Proteins in immunodepleted blood plasma from people with colorectal cancer

Venous blood plasma was collected after overnight fasting from patients with colorectal cancer at stages I to IV. Before digestion, the plasma was passed over an immunoaffinity column that removes about fourteen of the most abundant plasma proteins, so that less abundant proteins become easier to detect. Protein amounts were estimated by spectral counting, which reflects how often a protein's peptides were sequenced, adjusted for protein length.

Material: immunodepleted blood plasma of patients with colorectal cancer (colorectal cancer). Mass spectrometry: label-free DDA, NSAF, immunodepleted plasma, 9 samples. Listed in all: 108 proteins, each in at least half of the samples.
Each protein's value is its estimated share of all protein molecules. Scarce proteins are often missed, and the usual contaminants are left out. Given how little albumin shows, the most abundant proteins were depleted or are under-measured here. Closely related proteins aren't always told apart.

1. IGKC, Immunoglobulin kappa constant | 4.8%
2. HPX, Hemopexin | 4.2%
3. ORM1, Alpha-1-acid glycoprotein 1 | 4%
4. APOA1, Apolipoprotein A-I | 3.3%
5. ORM2, Alpha-1-acid glycoprotein 2 | 3%
6. ALB, Albumin | 2.8%
7. APOC2, Apolipoprotein C-II | 2.4%, found in 7 of 9
8. HBB, Hemoglobin subunit beta | 2.3%, found in 8 of 9
9. HPR, Haptoglobin-related protein | 2.3%, found in 8 of 9
10. AHSG, Alpha-2-HS-glycoprotein | 2%
11. APOA2, Apolipoprotein A-II | 2%
12. HP, Haptoglobin | 2%
13. IGHA1, Immunoglobulin heavy constant alpha 1 | 1.9%
14. APOC3, Apolipoprotein C-III | 1.8%
15. HBA1, Hemoglobin subunit alpha | 1.7%, found in 8 of 9
16. RBP4, Retinol-binding protein 4 | 1.7%
17. LRG1, Leucine-rich alpha-2-glycoprotein | 1.7%
18. AGT, Angiotensinogen | 1.7%
19. SERPINA3, Alpha-1-antichymotrypsin | 1.4%
20. SAA1, Serum amyloid A-1 protein | 1.4%, found in 8 of 9
21. SERPINC1, Antithrombin-III | 1.2%
22. APCS, Serum amyloid P-component | 1.2%
23. AZGP1, Zinc-alpha-2-glycoprotein | 1.2%
24. A1BG, Alpha-1B-glycoprotein | 1.2%
25. SERPINA1, Alpha-1-antitrypsin | 1.1%
26. APOC1, Apolipoprotein C-I | 1.1%, found in 6 of 9
27. IGLC1, Immunoglobulin lambda constant 1 | 1%, found in 8 of 9
28. VTN, Vitronectin | 1%
29. APOA4, Apolipoprotein A-IV | 0.99%
30. SERPINA6, Corticosteroid-binding globulin | 0.93%
31. AMBP, Protein AMBP | 0.92%
32. ITIH2, Inter-alpha-trypsin inhibitor heavy chain H2 | 0.89%
33. SERPINF2, Alpha-2-antiplasmin | 0.89%
34. SERPING1, Plasma protease C1 inhibitor | 0.8%
35. SERPINA7, Thyroxine-binding globulin | 0.78%
36. CFI, Complement factor I | 0.77%
37. GC, Vitamin D-binding protein | 0.75%
38. LUM, Lumican | 0.75%
39. SERPIND1, Heparin cofactor 2 | 0.74%
40. CPN2, Carboxypeptidase N subunit 2 | 0.74%
41. TF, Serotransferrin | 0.73%
42. IGLC7, Immunoglobulin lambda constant 7 | 0.73%, found in 6 of 9
43. A2M, Alpha-2-macroglobulin | 0.71%
44. C9, Complement component C9 | 0.71%
45. CP, Ceruloplasmin | 0.7%
46. APOE, Apolipoprotein E | 0.69%
47. PON1, Serum paraoxonase/arylesterase 1 | 0.67%, found in 8 of 9
48. EEF2, Elongation factor 2 | 0.67%, found in 7 of 9
49. KNG1, Kininogen-1 | 0.66%
50. ITIH4, Inter-alpha-trypsin inhibitor heavy chain H4 | 0.61%
51. CPN1, Carboxypeptidase N catalytic chain | 0.6%, found in 8 of 9
52. AFM, Afamin | 0.59%
53. FETUB, Fetuin-B | 0.57%, found in 6 of 9
54. IGHM, Immunoglobulin heavy constant mu | 0.56%
55. ITIH1, Inter-alpha-trypsin inhibitor heavy chain H1 | 0.53%
56. TTR, Transthyretin | 0.52%, found in 5 of 9
57. FGB, Fibrinogen beta chain | 0.52%
58. CLU, Clusterin | 0.51%
59. LGALS3BP, Galectin-3-binding protein | 0.51%, found in 8 of 9
60. HRG, Histidine-rich glycoprotein | 0.5%, found in 8 of 9
61. SAA4, Serum amyloid A-4 protein | 0.47%, found in 5 of 9
62. FGG, Fibrinogen gamma chain | 0.45%
63. IGHA2, Immunoglobulin heavy constant alpha 2 | 0.44%, found in 5 of 9
64. HNRNPK, Heterogeneous nuclear ribonucleoprotein K | 0.43%, found in 8 of 9
65. PZP, Pregnancy zone protein | 0.4%, found in 7 of 9
66. C6, Complement component C6 | 0.39%
67. C4BPA, C4b-binding protein alpha chain | 0.39%, found in 8 of 9
68. C3, Complement C3 | 0.39%
69. B2M, Beta-2-microglobulin | 0.39%, found in 6 of 9
70. EIF4A1, Eukaryotic initiation factor 4A-I | 0.39%, found in 8 of 9
71. C7, Complement component C7 | 0.34%
72. GSN, Gelsolin | 0.33%
73. TUBA1B, Tubulin alpha-1B chain | 0.32%, found in 6 of 9
74. FGA, Fibrinogen alpha chain | 0.29%, found in 8 of 9
75. ITIH3, Inter-alpha-trypsin inhibitor heavy chain H3 | 0.29%
76. CFB, Complement factor B | 0.28%
77. C2, Complement C2 | 0.26%
78. CD14, Monocyte differentiation antigen CD14 | 0.25%, found in 6 of 9
79. PKM, Pyruvate kinase PKM | 0.25%, found in 7 of 9
80. SHBG, Sex hormone-binding globulin | 0.25%, found in 6 of 9
81. FN1, Fibronectin | 0.25%
82. APOF, Apolipoprotein F | 0.25%, found in 6 of 9
83. APOD, Apolipoprotein D | 0.24%, found in 5 of 9
84. PLTP, Phospholipid transfer protein | 0.24%, found in 7 of 9
85. C1RL, Complement C1r subcomponent-like protein | 0.24%, found in 5 of 9
86. CCT2, T-complex protein 1 subunit beta | 0.23%, found in 5 of 9
87. HSP90AA1, Heat shock protein HSP 90-alpha | 0.23%, found in 8 of 9
88. HSPA8, Heat shock cognate 71 kDa protein | 0.23%, found in 7 of 9
89. LCAT, Phosphatidylcholine-sterol acyltransferase | 0.22%, found in 5 of 9
90. C4B, Complement C4-B | 0.22%
91. FCN3, Ficolin-3 | 0.22%, found in 6 of 9
92. C1S, Complement C1s subcomponent | 0.21%, found in 7 of 9
93. C4A, Complement C4-A | 0.2%, found in 8 of 9
94. HSPD1, 60 kDa heat shock protein, mitochondrial | 0.19%, found in 7 of 9
95. ACTA2, Actin, aortic smooth muscle | 0.18%, found in 5 of 9
96. CCT6A, T-complex protein 1 subunit zeta | 0.17%, found in 6 of 9
97. HSP90AB1, Heat shock protein HSP 90-beta | 0.16%, found in 7 of 9
98. APOB, Apolipoprotein B-100 | 0.15%
99. ACTBL2, Beta-actin-like protein 2 | 0.15%, found in 5 of 9
100. SERPINA10, Protein Z-dependent protease inhibitor | 0.15%, found in 5 of 9
101. C1R, Complement C1r subcomponent | 0.14%, found in 5 of 9
102. BTD, Biotinidase | 0.14%, found in 5 of 9
103. ATRN, Attractin | 0.14%, found in 8 of 9
104. CNDP1, Beta-Ala-His dipeptidase | 0.12%, found in 5 of 9
105. HNRNPU, Heterogeneous nuclear ribonucleoprotein U | 0.085%, found in 7 of 9
106. CAP1, Adenylyl cyclase-associated protein 1 | 0.071%, found in 5 of 9
107. F13A1, Coagulation factor XIII A chain | 0.065%, found in 5 of 9
108. TLN1, Talin-1 | 0.046%, found in 7 of 9

Values are each protein's share of the total spectral signal in a sample, not absolute amounts. Albumin, haptoglobin, the orosomucoid chains (ORM1, ORM2) and apolipoproteins A-I and A-II are among the proteins the column targets, so their presence reflects incomplete removal, and their ranks understate their true plasma levels. Hemoglobin chains probably come from red-cell lysis during handling rather than from secreted plasma proteins. Acute-phase reactants such as serum amyloid A-1, alpha-1-antichymotrypsin and leucine-rich alpha-2-glycoprotein are readily detected, which is consistent with systemic inflammation.